FAAP20 (Fanconi anemia core complex-associated protein 20) in Homo sapiens

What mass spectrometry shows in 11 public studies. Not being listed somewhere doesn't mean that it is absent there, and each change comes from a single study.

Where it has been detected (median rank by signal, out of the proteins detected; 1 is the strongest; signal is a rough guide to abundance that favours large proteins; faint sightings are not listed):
• HEK293 cells | no. 5100 of 11000 (1 study)
• Huh7 cells | no. 7600 of 11000 (1 study)

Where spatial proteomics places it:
• nucleus | NCI-H2009 cells

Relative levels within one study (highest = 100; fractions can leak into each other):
• HCC70 cells 100, MCF7 cells 81, HCC1937 cells 77, LCC2 cells 74, down to SK-BR-3 cells 47

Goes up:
• human IMR90 lung fibroblasts | 8 uM Bortezomib (4 h) vs untreated, proliferative cells | 2.3-fold (n=4)

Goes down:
• cultured human cells (FamB set) | Torin plus ATR inhibitor vs Torin alone | 1.7-fold (n=4)
• human HCT-116 colon cancer cells | CB039 (24 h) vs DMSO | 2.4-fold (n=4)
• human HCT-116 colon cancer cells | CB093 (24 h) vs DMSO | 1.7-fold (n=4)
• human HCT116 cells with auxin-inducible degron-tagged UPF1 | auxin-induced UPF1 depletion (18 h) vs DMSO | 1.6-fold (n=5)
• human HCT116 cells with auxin-inducible degron-tagged UPF1 | auxin-induced UPF1 depletion (24 h) vs DMSO | 2.1-fold (n=4)
• human HEK293T cells | MG132 vs DMSO in cysteine-free medium | 1.5-fold (n=4)
• human HMC3 microglial cells | narciclasine (24 h) vs DMSO | 2.1-fold (n=3)
• human HMC3 microglial cells | Torin2 (24 h) vs DMSO | 2.2-fold (n=3)

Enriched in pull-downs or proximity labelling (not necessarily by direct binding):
• streptavidin BioID pull-downs from human HEK293 T-REx Flp-In cells | BirA*-FTO pull-down vs NLS-BirA* | quantified only in FTO bait (n=4)

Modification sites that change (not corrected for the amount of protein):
• S137 phosphorylation (Q6NZ36): human BT-474 cells | 10% serum (10 min) vs untreated | 8.1-fold lower (n=4)